== Ptpre Receptor-type tyrosine-protein phosphatase epsilon in Rattus norvegicus ==

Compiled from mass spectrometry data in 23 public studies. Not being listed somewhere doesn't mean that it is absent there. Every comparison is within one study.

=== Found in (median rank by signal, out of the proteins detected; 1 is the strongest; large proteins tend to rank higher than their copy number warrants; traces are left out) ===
* NR8383 cells — #1200 of 3700 (2 studies, 630 to 1900)
* NR8383 macrophages — #800 of 1300 (1 study)
* nucleus accumbens — #2200 of 5900 (2 studies, 1300 to 3200)
* brain — #1900 of 3500 (3 studies, 1600 to 3400)
* hippocampus — #2600 of 6800 (4 studies, 2000 to 3100)
* spinal cord — #2700 of 6200 (3 studies, 1900 to 3600)
* lateral septum — #2100 of 3800 (1 study)
* frontal cortex — #2900 of 6700 (1 study)
* medial prefrontal cortex — #2400 of 4500 (1 study)
* cerebellar white matter — #2600 of 4900 (1 study)
* medial amygdala — #2800 of 4500 (1 study)
* cerebellum molecular layer — #3100 of 5100 (1 study)
* trigeminal ganglion — #3300 of 4800 (1 study)
* neurointermediate lobe of pituitary — #4400 of 7000 (1 study)

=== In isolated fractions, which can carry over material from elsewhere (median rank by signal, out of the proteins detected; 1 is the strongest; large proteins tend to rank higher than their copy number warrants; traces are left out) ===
* brain, synaptic vesicles — #600 of 3200 (1 study)

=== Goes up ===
* 3D spheroid culture vs 2D monolayer culture [primary cells from DMBA-induced mammary tumours of female Wistar rats, expanded in culture]: 1.6-fold (n=5)

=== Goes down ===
* 7-day myotubes vs undifferentiated myoblasts [membrane-enriched fraction of rat L6 myoblast cell line differentiated into myotubes]: 1.4-fold (n=3)